Bacteroides thetaiotaomicron BT_3862 Endo-alpha-mannosidase [Q8A109]

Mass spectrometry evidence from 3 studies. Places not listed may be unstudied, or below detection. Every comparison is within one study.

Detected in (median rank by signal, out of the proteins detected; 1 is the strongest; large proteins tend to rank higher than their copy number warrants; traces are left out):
cultured cells [no. 1500 of 2200 (1 study)]

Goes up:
yeast protein vs glucose as sole carbon source [Bacteroides thetaiotaomicron VPI-5482 cultures in minimal medium]: quantified only in Yeast protein (n=3)
bamH deletion vs wild type [total membrane fraction of Bacteroides thetaiotaomicron VPI-5482 cultured anaerobically in rich medium]: 1.5-fold (n=3)
rokA (glucokinase) deletion vs wild type [whole cells of Bacteroides thetaiotaomicron VPI-5482]: 1.7-fold (n=5)
rokA deletion in ppGpp0 background vs ppGpp0 alone [whole cells of Bacteroides thetaiotaomicron VPI-5482]: 2-fold (n=6)

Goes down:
egg-white protein vs yeast protein as sole carbon source [Bacteroides thetaiotaomicron VPI-5482 cultures in minimal medium]: quantified only in Yeast protein (n=4)